**Uncharacterized protein (CTHT_0062310) in Chaetomium thermophilum [G0SE39]**

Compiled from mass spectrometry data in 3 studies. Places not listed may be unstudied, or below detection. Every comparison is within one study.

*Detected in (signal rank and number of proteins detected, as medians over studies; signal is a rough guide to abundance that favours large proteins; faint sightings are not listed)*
cultured cells | #2000 of 5000 (1 study)
mycelium | #1700 of 3700 (1 study)

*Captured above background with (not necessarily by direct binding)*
SND3-TwinStrep/CCDC47-FLAG pull-down vs wild-type control pull-down [anti-FLAG pull-downs from Chaetomium thermophilum membranes]: quantified only in SND3/CCDC47 IP (n=4)
SND3-TwinStrep/CCDC47-FLAG pull-down vs wild-type control pull-down, both in the ribosome-pellet fraction [ribosome-pellet fraction of anti-FLAG pull-downs from Chaetomium thermophilum membranes]: quantified only in SND3/CCDC47 pellet (n=4)